## Human stool metaproteome from people with ulcerative colitis, before antibiotics [1-157 of 1579]

Stool was collected from people with ulcerative colitis, a chronic inflammatory disease of the colonic lining, before they started antibiotics. Proteins from the washed fecal material were identified against gut bacterial genomes and the human proteome, so the list contains both microbial and host proteins.

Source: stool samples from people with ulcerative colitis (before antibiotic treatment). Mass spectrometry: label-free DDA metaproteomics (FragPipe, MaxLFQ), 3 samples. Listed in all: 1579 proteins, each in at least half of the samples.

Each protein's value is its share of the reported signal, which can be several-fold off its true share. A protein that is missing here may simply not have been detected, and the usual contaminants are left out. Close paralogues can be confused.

{"id": "CELA3A", "accession": "P09093", "description": "Chymotrypsin-like elastase family member 3A", "amount (%)": 6.5, "detected in": "3/3"}
{"id": "CTRC", "accession": "Q99895", "description": "Chymotrypsin-C", "amount (%)": 4.9, "detected in": "3/3"}
{"id": "S100A9", "accession": "P06702", "description": "Protein S100-A9", "amount (%)": 3.2, "detected in": "3/3"}
{"id": "IGHA1", "accession": "P01876", "description": "Immunoglobulin heavy constant alpha 1", "amount (%)": 2.8, "detected in": "3/3"}
{"id": "CPA1", "accession": "P15085", "description": "Carboxypeptidase A1", "amount (%)": 2.3, "detected in": "3/3"}
{"id": "CPB1", "accession": "P15086", "description": "Carboxypeptidase B", "amount (%)": 2.2, "detected in": "3/3"}
{"id": "CELA3B", "accession": "P08861", "description": "Chymotrypsin-like elastase family member 3B", "amount (%)": 2, "detected in": "3/3"}
{"id": "S100A8", "accession": "P05109", "description": "Protein S100-A8", "amount (%)": 2, "detected in": "3/3"}
{"id": "IGHG2", "accession": "P01859", "description": "Immunoglobulin heavy constant gamma 2", "amount (%)": 1.9, "detected in": "3/3"}
{"id": "IGHG1", "accession": "P01857", "description": "Immunoglobulin heavy constant gamma 1", "amount (%)": 1.6, "detected in": "3/3"}
{"id": "CELA2A", "accession": "P08217", "description": "Chymotrypsin-like elastase family member 2A", "amount (%)": 1.4, "detected in": "3/3"}
{"id": "PRTN3", "accession": "P24158", "description": "Myeloblastin", "amount (%)": 1.3, "detected in": "3/3"}
{"id": "IGKC", "accession": "P01834", "description": "Immunoglobulin kappa constant", "amount (%)": 1.3, "detected in": "3/3"}
{"id": "REG1A", "accession": "P05451", "description": "Lithostathine-1-alpha", "amount (%)": 1.1, "detected in": "3/3"}
{"id": "AMY2A", "accession": "P04746", "description": "Pancreatic alpha-amylase", "amount (%)": 1, "detected in": "3/3"}
{"id": "ALB", "accession": "P02768", "description": "Albumin", "amount (%)": 0.94, "detected in": "3/3"}
{"id": "CTSG", "accession": "P08311", "description": "Cathepsin G", "amount (%)": 0.9, "detected in": "3/3"}
{"id": "MPO", "accession": "P05164", "description": "Myeloperoxidase", "amount (%)": 0.84, "detected in": "3/3"}
{"id": "DEFA3", "accession": "P59666", "description": "Neutrophil defensin 3", "amount (%)": 0.84, "detected in": "3/3"}
{"id": "CTRB2", "accession": "Q6GPI1", "description": "Chymotrypsinogen B2", "amount (%)": 0.81, "detected in": "3/3"}
{"id": "IGHM", "accession": "P01871", "description": "Immunoglobulin heavy constant mu", "amount (%)": 0.81, "detected in": "3/3"}
{"id": "LTF", "accession": "P02788", "description": "Lactotransferrin", "amount (%)": 0.75, "detected in": "3/3"}
{"id": "DMBT1", "accession": "Q9UGM3", "description": "Scavenger receptor cysteine-rich domain-containing protein DMBT1", "amount (%)": 0.63, "detected in": "3/3"}
{"id": "IGHA2", "accession": "P01877", "description": "Immunoglobulin heavy constant alpha 2", "amount (%)": 0.59, "detected in": "3/3"}
{"id": "PRSS2", "accession": "P07478", "description": "Trypsin-2", "amount (%)": 0.52, "detected in": "3/3"}
{"id": "ANXA3", "accession": "P12429", "description": "Annexin A3", "amount (%)": 0.48, "detected in": "3/3"}
{"id": "MGYG000142610_02000", "accession": "MGYG000142610_02000", "description": "Reverse rubrerythrin-1", "amount (%)": 0.47, "detected in": "3/3"}
{"id": "MGYG000045900_01155", "accession": "MGYG000045900_01155", "description": "Formate--tetrahydrofolate ligase", "amount (%)": 0.39, "detected in": "2/3"}
{"id": "IGLL5", "accession": "B9A064", "description": "Immunoglobulin lambda-like polypeptide 5", "amount (%)": 0.36, "detected in": "3/3"}
{"id": "PIGR", "accession": "P01833", "description": "Polymeric immunoglobulin receptor", "amount (%)": 0.34, "detected in": "3/3"}
{"id": "FGB", "accession": "P02675", "description": "Fibrinogen beta chain", "amount (%)": 0.31, "detected in": "2/3"}
{"id": "MGYG000047110_01584", "accession": "MGYG000047110_01584", "description": "Acetyl-CoA acetyltransferase", "amount (%)": 0.31, "detected in": "2/3"}
{"id": "ELANE", "accession": "P08246", "description": "Neutrophil elastase", "amount (%)": 0.29, "detected in": "3/3"}
{"id": "ORM1", "accession": "P02763", "description": "Alpha-1-acid glycoprotein 1", "amount (%)": 0.28, "detected in": "3/3"}
{"id": "MGYG000258650_01390", "accession": "MGYG000258650_01390", "description": "Reverse rubrerythrin-2", "amount (%)": 0.28, "detected in": "3/3"}
{"id": "LYZ", "accession": "P61626", "description": "Lysozyme C", "amount (%)": 0.28, "detected in": "3/3"}
{"id": "GP2", "accession": "P55259", "description": "Pancreatic secretory granule membrane major glycoprotein GP2", "amount (%)": 0.27, "detected in": "3/3"}
{"id": "CALR", "accession": "P27797", "description": "Calreticulin", "amount (%)": 0.25, "detected in": "2/3"}
{"id": "ITGB2", "accession": "P05107", "description": "Integrin beta-2", "amount (%)": 0.25, "detected in": "2/3"}
{"id": "MGYG000136862_00513", "accession": "MGYG000136862_00513", "description": "3-hydroxybutyryl-CoA dehydrogenase", "amount (%)": 0.24, "detected in": "3/3"}
{"id": "HP", "accession": "P00738", "description": "Haptoglobin", "amount (%)": 0.23, "detected in": "2/3"}
{"id": "MGYG000129913_00392", "accession": "MGYG000129913_00392", "description": "hypothetical protein", "amount (%)": 0.23, "detected in": "3/3"}
{"id": "MGYG000111859_00200", "accession": "MGYG000111859_00200", "description": "hypothetical protein", "amount (%)": 0.23, "detected in": "2/3"}
{"id": "ITGAM", "accession": "P11215", "description": "Integrin alpha-M", "amount (%)": 0.21, "detected in": "2/3"}
{"id": "ANXA5", "accession": "P08758", "description": "Annexin A5", "amount (%)": 0.21, "detected in": "2/3"}
{"id": "PRSS1", "accession": "P07477", "description": "Serine protease 1", "amount (%)": 0.21, "detected in": "3/3"}
{"id": "CD63", "accession": "P08962", "description": "CD63 antigen", "amount (%)": 0.21, "detected in": "3/3"}
{"id": "SQOR", "accession": "Q9Y6N5", "description": "Sulfide:quinone oxidoreductase, mitochondrial", "amount (%)": 0.21, "detected in": "2/3"}
{"id": "MGYG000211470_00450", "accession": "MGYG000211470_00450", "description": "Acetyl-CoA acetyltransferase", "amount (%)": 0.2, "detected in": "3/3"}
{"id": "ITLN1", "accession": "Q8WWA0", "description": "Intelectin-1", "amount (%)": 0.2, "detected in": "3/3"}
{"id": "IGHV3-7", "accession": "P01780", "description": "Immunoglobulin heavy variable 3-7", "amount (%)": 0.19, "detected in": "3/3"}
{"id": "MGYG000198922_01057", "accession": "MGYG000198922_01057", "description": "3-hydroxybutyryl-CoA dehydrogenase", "amount (%)": 0.19, "detected in": "3/3"}
{"id": "MGYG000164672_01165", "accession": "MGYG000164672_01165", "description": "3-ketoacyl-CoA thiolase", "amount (%)": 0.19, "detected in": "3/3"}
{"id": "MGYG000016050_03100", "accession": "MGYG000016050_03100", "description": "Phosphoenolpyruvate carboxykinase (ATP)", "amount (%)": 0.19, "detected in": "3/3"}
{"id": "CPA2", "accession": "P48052", "description": "Carboxypeptidase A2", "amount (%)": 0.19, "detected in": "3/3"}
{"id": "AZU1", "accession": "P20160", "description": "Azurocidin", "amount (%)": 0.19, "detected in": "3/3"}
{"id": "IGLC3", "accession": "P0DOY3", "description": "Immunoglobulin lambda constant 3", "amount (%)": 0.18, "detected in": "3/3"}
{"id": "MGYG000027028_01018", "accession": "MGYG000027028_01018", "description": "NADP-specific glutamate dehydrogenase", "amount (%)": 0.18, "detected in": "3/3"}
{"id": "MGYG000048469_00546", "accession": "MGYG000048469_00546", "description": "hypothetical protein", "amount (%)": 0.17, "detected in": "3/3"}
{"id": "FCGBP", "accession": "Q9Y6R7", "description": "IgGFc-binding protein", "amount (%)": 0.17, "detected in": "3/3"}
{"id": "CLCA1", "accession": "A8K7I4", "description": "Calcium-activated chloride channel regulator 1", "amount (%)": 0.17, "detected in": "3/3"}
{"id": "MGYG000173504_02315", "accession": "MGYG000173504_02315", "description": "Formate--tetrahydrofolate ligase", "amount (%)": 0.16, "detected in": "2/3"}
{"id": "CEACAM5", "accession": "P06731", "description": "Cell adhesion molecule CEACAM5", "amount (%)": 0.16, "detected in": "3/3"}
{"id": "MGYG000117926_00951", "accession": "MGYG000117926_00951", "description": "Reverse rubrerythrin-1", "amount (%)": 0.16, "detected in": "3/3"}
{"id": "MGYG000145332_01444", "accession": "MGYG000145332_01444", "description": "hypothetical protein", "amount (%)": 0.16, "detected in": "3/3"}
{"id": "MGYG000131627_00040", "accession": "MGYG000131627_00040", "description": "Phosphoenolpyruvate carboxykinase (ATP)", "amount (%)": 0.16, "detected in": "3/3"}
{"id": "MUC2", "accession": "Q02817", "description": "Mucin-2", "amount (%)": 0.16, "detected in": "3/3"}
{"id": "CANX", "accession": "P27824", "description": "Calnexin", "amount (%)": 0.16, "detected in": "2/3"}
{"id": "MGYG000265359_01560", "accession": "MGYG000265359_01560", "description": "L-fucose isomerase", "amount (%)": 0.16, "detected in": "3/3"}
{"id": "STOM", "accession": "P27105", "description": "Stomatin", "amount (%)": 0.16, "detected in": "3/3"}
{"id": "CUZD1", "accession": "Q86UP6", "description": "CUB and zona pellucida-like domain-containing protein 1", "amount (%)": 0.15, "detected in": "3/3"}
{"id": "MGYG000229434_01294", "accession": "MGYG000229434_01294", "description": "3-hydroxybutyryl-CoA dehydrogenase", "amount (%)": 0.15, "detected in": "3/3"}
{"id": "MGYG000151179_01806", "accession": "MGYG000151179_01806", "description": "hypothetical protein", "amount (%)": 0.15, "detected in": "3/3"}
{"id": "RNASE3", "accession": "P12724", "description": "Eosinophil cationic protein", "amount (%)": 0.15, "detected in": "3/3"}
{"id": "MGYG000135251_01441", "accession": "MGYG000135251_01441", "description": "Formate--tetrahydrofolate ligase", "amount (%)": 0.15, "detected in": "3/3"}
{"id": "PLA2G1B", "accession": "P04054", "description": "Phospholipase A2", "amount (%)": 0.15, "detected in": "3/3"}
{"id": "SERPINA1", "accession": "P01009", "description": "Alpha-1-antitrypsin", "amount (%)": 0.15, "detected in": "3/3"}
{"id": "MGYG000038964_01181", "accession": "MGYG000038964_01181", "description": "3-hydroxybutyryl-CoA dehydrogenase", "amount (%)": 0.15, "detected in": "2/3"}
{"id": "MGYG000223486_01350", "accession": "MGYG000223486_01350", "description": "3-hydroxybutyryl-CoA dehydrogenase", "amount (%)": 0.14, "detected in": "3/3"}
{"id": "FGG", "accession": "P02679", "description": "Fibrinogen gamma chain", "amount (%)": 0.14, "detected in": "2/3"}
{"id": "PNLIP", "accession": "P16233", "description": "Pancreatic triacylglycerol lipase", "amount (%)": 0.14, "detected in": "3/3"}
{"id": "IGHV3OR16-9", "accession": "A0A0B4J2B5", "description": "Immunoglobulin heavy variable 3/OR16-9 (non-functional)", "amount (%)": 0.14, "detected in": "3/3"}
{"id": "APMAP", "accession": "Q9HDC9", "description": "Adipocyte plasma membrane-associated protein", "amount (%)": 0.13, "detected in": "2/3"}
{"id": "ANXA6", "accession": "P08133", "description": "Annexin A6", "amount (%)": 0.13, "detected in": "2/3"}
{"id": "ZG16", "accession": "O60844", "description": "Zymogen granule membrane protein 16", "amount (%)": 0.13, "detected in": "3/3"}
{"id": "MGYG000095083_01089", "accession": "MGYG000095083_01089", "description": "hypothetical protein", "amount (%)": 0.13, "detected in": "2/3"}
{"id": "EPX", "accession": "P11678", "description": "Eosinophil peroxidase", "amount (%)": 0.13, "detected in": "3/3"}
{"id": "MGYG000082531_03569", "accession": "MGYG000082531_03569", "description": "Phosphoenolpyruvate carboxykinase (ATP)", "amount (%)": 0.13, "detected in": "3/3"}
{"id": "MGYG000194432_01080", "accession": "MGYG000194432_01080", "description": "Oligopeptide-binding protein SarA", "amount (%)": 0.13, "detected in": "2/3"}
{"id": "ITLN2", "accession": "Q8WWU7", "description": "Intelectin-2", "amount (%)": 0.13, "detected in": "3/3"}
{"id": "LCN2", "accession": "P80188", "description": "Neutrophil gelatinase-associated lipocalin", "amount (%)": 0.12, "detected in": "3/3"}
{"id": "MGYG000106688_01930", "accession": "MGYG000106688_01930", "description": "hypothetical protein", "amount (%)": 0.12, "detected in": "2/3"}
{"id": "ALPI", "accession": "P09923", "description": "Intestinal-type alkaline phosphatase", "amount (%)": 0.12, "detected in": "3/3"}
{"id": "MGYG000214415_01724", "accession": "MGYG000214415_01724", "description": "Fatty acid oxidation complex subunit alpha", "amount (%)": 0.12, "detected in": "3/3"}
{"id": "MGYG000092473_02559", "accession": "MGYG000092473_02559", "description": "Reverse rubrerythrin-1", "amount (%)": 0.12, "detected in": "2/3"}
{"id": "MGYG000147711_00381", "accession": "MGYG000147711_00381", "description": "hypothetical protein", "amount (%)": 0.12, "detected in": "2/3"}
{"id": "MGYG000288584_00644", "accession": "MGYG000288584_00644", "description": "Ketol-acid reductoisomerase (NAD(+))", "amount (%)": 0.12, "detected in": "3/3"}
{"id": "AMY2B", "accession": "P19961", "description": "Alpha-amylase 2B", "amount (%)": 0.12, "detected in": "3/3"}
{"id": "GCA", "accession": "P28676", "description": "Grancalcin", "amount (%)": 0.12, "detected in": "2/3"}
{"id": "S100A12", "accession": "P80511", "description": "Protein S100-A12", "amount (%)": 0.12, "detected in": "2/3"}
{"id": "MGYG000054484_02141", "accession": "MGYG000054484_02141", "description": "D-galactose-binding periplasmic protein", "amount (%)": 0.11, "detected in": "3/3"}
{"id": "APOD", "accession": "P05090", "description": "Apolipoprotein D", "amount (%)": 0.11, "detected in": "3/3"}
{"id": "MGYG000233017_00829", "accession": "MGYG000233017_00829", "description": "Formate--tetrahydrofolate ligase", "amount (%)": 0.11, "detected in": "2/3"}
{"id": "MGYG000114454_00260", "accession": "MGYG000114454_00260", "description": "Pyruvate, phosphate dikinase", "amount (%)": 0.11, "detected in": "3/3"}
{"id": "MGYG000002297_00217", "accession": "MGYG000002297_00217", "description": "Phosphoenolpyruvate carboxykinase (ATP)", "amount (%)": 0.11, "detected in": "3/3"}
{"id": "MGYG000158039_01504", "accession": "MGYG000158039_01504", "description": "Phosphoenolpyruvate carboxykinase (ATP)", "amount (%)": 0.11, "detected in": "2/3"}
{"id": "RPS27A", "accession": "P62979", "description": "Ubiquitin-ribosomal protein eS31 fusion protein", "amount (%)": 0.11, "detected in": "3/3"}
{"id": "MGYG000007329_01913", "accession": "MGYG000007329_01913", "description": "5-methyltetrahydrofolate:corrinoid/iron-sulfur protein co-methyltransferase", "amount (%)": 0.1, "detected in": "2/3"}
{"id": "MGYG000025318_00448", "accession": "MGYG000025318_00448", "description": "Acetyl-CoA acetyltransferase", "amount (%)": 0.1, "detected in": "3/3"}
{"id": "ASAH2", "accession": "Q9NR71", "description": "Neutral ceramidase", "amount (%)": 0.1, "detected in": "3/3"}
{"id": "MGYG000122895_00772", "accession": "MGYG000122895_00772", "description": "hypothetical protein", "amount (%)": 0.1, "detected in": "3/3"}
{"id": "LGALS3BP", "accession": "Q08380", "description": "Galectin-3-binding protein", "amount (%)": 0.1, "detected in": "3/3"}
{"id": "CEACAM1", "accession": "P13688", "description": "Cell adhesion molecule CEACAM1", "amount (%)": 0.1, "detected in": "3/3"}
{"id": "MGYG000278635_00644", "accession": "MGYG000278635_00644", "description": "Elongation factor Tu", "amount (%)": 0.098, "detected in": "2/3"}
{"id": "MGYG000288342_01530", "accession": "MGYG000288342_01530", "description": "Elongation factor Tu", "amount (%)": 0.097, "detected in": "2/3"}
{"id": "BPI", "accession": "P17213", "description": "Bactericidal permeability-increasing protein", "amount (%)": 0.096, "detected in": "2/3"}
{"id": "MGYG000264138_01356", "accession": "MGYG000264138_01356", "description": "hypothetical protein", "amount (%)": 0.093, "detected in": "3/3"}
{"id": "MGYG000161452_00383", "accession": "MGYG000161452_00383", "description": "Ketol-acid reductoisomerase (NADP(+))", "amount (%)": 0.093, "detected in": "3/3"}
{"id": "MGYG000021855_01137", "accession": "MGYG000021855_01137", "description": "hypothetical protein", "amount (%)": 0.091, "detected in": "2/3"}
{"id": "MGYG000012995_01221", "accession": "MGYG000012995_01221", "description": "hypothetical protein", "amount (%)": 0.089, "detected in": "2/3"}
{"id": "LGALS4", "accession": "P56470", "description": "Galectin-4", "amount (%)": 0.089, "detected in": "3/3"}
{"id": "MGYG000131705_05357", "accession": "MGYG000131705_05357", "description": "Reverse rubrerythrin-1", "amount (%)": 0.088, "detected in": "2/3"}
{"id": "IGKV3-20", "accession": "P01619", "description": "Immunoglobulin kappa variable 3-20", "amount (%)": 0.087, "detected in": "3/3"}
{"id": "ENPP7", "accession": "Q6UWV6", "description": "Ectonucleotide pyrophosphatase/phosphodiesterase family member 7", "amount (%)": 0.087, "detected in": "3/3"}
{"id": "MGYG000246939_00256", "accession": "MGYG000246939_00256", "description": "Chaperone protein DnaK", "amount (%)": 0.085, "detected in": "3/3"}
{"id": "MGYG000021030_01006", "accession": "MGYG000021030_01006", "description": "Fructose-bisphosphate aldolase", "amount (%)": 0.085, "detected in": "2/3"}
{"id": "MGYG000213096_00929", "accession": "MGYG000213096_00929", "description": "Lactose-binding protein", "amount (%)": 0.084, "detected in": "3/3"}
{"id": "CPNE3", "accession": "O75131", "description": "Copine-3", "amount (%)": 0.083, "detected in": "2/3"}
{"id": "MGYG000080501_00646", "accession": "MGYG000080501_00646", "description": "3-hydroxybutyryl-CoA dehydrogenase", "amount (%)": 0.083, "detected in": "2/3"}
{"id": "MGYG000075218_00281", "accession": "MGYG000075218_00281", "description": "hypothetical protein", "amount (%)": 0.083, "detected in": "3/3"}
{"id": "MGYG000242425_01432", "accession": "MGYG000242425_01432", "description": "hypothetical protein", "amount (%)": 0.082, "detected in": "3/3"}
{"id": "MGYG000261003_00297", "accession": "MGYG000261003_00297", "description": "Phosphoenolpyruvate carboxykinase (ATP)", "amount (%)": 0.081, "detected in": "3/3"}
{"id": "MGYG000036014_01106", "accession": "MGYG000036014_01106", "description": "D-galactose-binding periplasmic protein", "amount (%)": 0.081, "detected in": "2/3"}
{"id": "MGYG000003506_00767", "accession": "MGYG000003506_00767", "description": "Reverse rubrerythrin-1", "amount (%)": 0.08, "detected in": "2/3"}
{"id": "MGYG000076846_01958", "accession": "MGYG000076846_01958", "description": "Formate--tetrahydrofolate ligase", "amount (%)": 0.08, "detected in": "3/3"}
{"id": "MGYG000207226_00464", "accession": "MGYG000207226_00464", "description": "Oligopeptide-binding protein SarA", "amount (%)": 0.08, "detected in": "2/3"}
{"id": "MGYG000079501_00519", "accession": "MGYG000079501_00519", "description": "hypothetical protein", "amount (%)": 0.08, "detected in": "2/3"}
{"id": "MGYG000054484_01468", "accession": "MGYG000054484_01468", "description": "hypothetical protein", "amount (%)": 0.079, "detected in": "3/3"}
{"id": "MGYG000046568_00958", "accession": "MGYG000046568_00958", "description": "hypothetical protein", "amount (%)": 0.079, "detected in": "2/3"}
{"id": "MGYG000009685_00793", "accession": "MGYG000009685_00793", "description": "hypothetical protein", "amount (%)": 0.079, "detected in": "3/3"}
{"id": "C4BPA", "accession": "P04003", "description": "C4b-binding protein alpha chain", "amount (%)": 0.079, "detected in": "2/3"}
{"id": "MGYG000062288_01686", "accession": "MGYG000062288_01686", "description": "5-methyltetrahydrofolate:corrinoid/iron-sulfur protein co-methyltransferase", "amount (%)": 0.079, "detected in": "3/3"}
{"id": "MGYG000253315_01768", "accession": "MGYG000253315_01768", "description": "NADP-specific glutamate dehydrogenase", "amount (%)": 0.078, "detected in": "2/3"}
{"id": "CAT", "accession": "P04040", "description": "Catalase", "amount (%)": 0.077, "detected in": "2/3"}
{"id": "MGYG000126163_00607", "accession": "MGYG000126163_00607", "description": "NADP-specific glutamate dehydrogenase", "amount (%)": 0.076, "detected in": "3/3"}
{"id": "MGYG000110763_00589", "accession": "MGYG000110763_00589", "description": "hypothetical protein", "amount (%)": 0.076, "detected in": "2/3"}
{"id": "MGYG000267438_01101", "accession": "MGYG000267438_01101", "description": "hypothetical protein", "amount (%)": 0.076, "detected in": "2/3"}
{"id": "MGYG000186555_00230", "accession": "MGYG000186555_00230", "description": "Fructose-bisphosphate aldolase", "amount (%)": 0.075, "detected in": "2/3"}
{"id": "PRDX3", "accession": "P30048", "description": "Thioredoxin-dependent peroxide reductase, mitochondrial", "amount (%)": 0.075, "detected in": "2/3"}
{"id": "MGYG000174571_01363", "accession": "MGYG000174571_01363", "description": "Acetyl-CoA acetyltransferase", "amount (%)": 0.075, "detected in": "2/3"}
{"id": "MGYG000011446_01199", "accession": "MGYG000011446_01199", "description": "Elongation factor G", "amount (%)": 0.074, "detected in": "3/3"}
{"id": "MGYG000016855_00867", "accession": "MGYG000016855_00867", "description": "Formate--tetrahydrofolate ligase", "amount (%)": 0.074, "detected in": "3/3"}
{"id": "LAMP1", "accession": "P11279", "description": "Lysosome-associated membrane glycoprotein 1", "amount (%)": 0.073, "detected in": "2/3"}
{"id": "MGYG000008145_01095", "accession": "MGYG000008145_01095", "description": "4-O-beta-D-mannosyl-D-glucose phosphorylase", "amount (%)": 0.073, "detected in": "2/3"}
{"id": "MGYG000114878_01551", "accession": "MGYG000114878_01551", "description": "hypothetical protein", "amount (%)": 0.073, "detected in": "2/3"}
{"id": "MGYG000094544_01338", "accession": "MGYG000094544_01338", "description": "Membrane lipoprotein TmpC", "amount (%)": 0.073, "detected in": "3/3"}
{"id": "GNB1", "accession": "P62873", "description": "Guanine nucleotide-binding protein G(I)/G(S)/G(T) subunit beta-1", "amount (%)": 0.072, "detected in": "2/3"}

Besides pancreatic enzymes, neutrophil proteins (granule proteins MPO, PRTN3, CTSG, ELANE, LTF and cytosolic S100A8/A9) rank high. Plasma proteins (ALB, FGB, HP, ORM1) and IgG chains are also prominent, consistent with an inflamed, leaky or bleeding mucosa rather than a normal stool. Few bacterial proteins reach the top of the list.